Title: DG 14:0_18:2

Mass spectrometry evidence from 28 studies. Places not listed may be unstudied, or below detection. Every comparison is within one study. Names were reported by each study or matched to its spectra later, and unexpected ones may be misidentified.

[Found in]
  liver (Mus musculus): 5 studies
  blood plasma (Homo sapiens): 4 studies
  blood plasma (Mus musculus): 3 studies
  feces (Mus musculus): 2 studies
  liver tumor (Mus musculus): 2 studies
  tongue (Homo sapiens): 1 study
  adipose stem cells (Homo sapiens): 1 study
  MCF-7 cells (Homo sapiens): 1 study
  T-47D cells (Homo sapiens): 1 study
  feces (Homo sapiens): 1 study
  A549 cells (Homo sapiens): 1 study
  blood (Homo sapiens): 1 study
  HT-1080 cells (Homo sapiens): 1 study
  white adipose tissue (Homo sapiens): 1 study
  adrenal gland (Mus musculus): 1 study
  brown adipose tissue (Mus musculus): 1 study
  kidney (Mus musculus): 1 study
  skeletal muscle (Mus musculus): 1 study
  small intestine (Mus musculus): 1 study
  white adipose tissue (Mus musculus): 1 study
  heart (Mus musculus): 1 study
  retina (Mus musculus): 1 study
  adipose tissue (Mus musculus): 1 study
  inguinal adipose tissue (Mus musculus): 1 study
  perigonadal adipose tissue (Mus musculus): 1 study
  heart ventricle (Mus musculus): 1 study
  perigonadal white adipose tissue (Mus musculus): 1 study
  brain (Mus musculus): 1 study
  white adipose tissue (Myotis lucifugus): 1 study

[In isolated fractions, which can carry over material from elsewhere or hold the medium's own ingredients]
  skeletal muscle, mitochondria (Homo sapiens): 1 study
  kidney cortex, mitochondria (Rattus norvegicus): 1 study

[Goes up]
  streptozotocin-induced diabetes (16 weeks) vs non-diabetic vehicle [blood plasma of adult male FVB/NJ mice]: 2.2-fold (n=6)
  TLR3 ligand (48 h) vs no ligand, both preloaded with acetylated LDL [bone marrow-derived macrophages from male C57BL/6J mice]: 1.6-fold (n=4)
  TLR7 ligand (48 h) vs no ligand, both preloaded with acetylated LDL [bone marrow-derived macrophages from male C57BL/6J mice]: 2.4-fold (n=4)
  TLR9 ligand (48 h) vs no ligand, both preloaded with acetylated LDL [bone marrow-derived macrophages from male C57BL/6J mice]: 2.8-fold (n=4)
  Fads2 knockout vs wild type [liver of 8-10 week old male C57BL/6J mice]: 2.1-fold (n=3)
  ethanol binge (5 g/kg, 9 h) vs saline, fat-1 mice on a high-fat diet [liver of female fat-1 transgenic mice fed a high-fat diet]: 1.7-fold (n=7)
  adipocyte-specific HSL knockout vs control [perigonadal white adipose tissue of adult mice]: 5.5-fold (n=4)

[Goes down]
  NRF2 Neh4,5 mutant vs luciferase construct, both with doxycycline [human A549 lung cancer cells with doxycycline-inducible NRF2 shRNA and rescue construct]: 1.7-fold (n=4)
  swim training (4 weeks) vs non-swimming [blood plasma of adult male FVB/N mice]: 2.1-fold (n=6)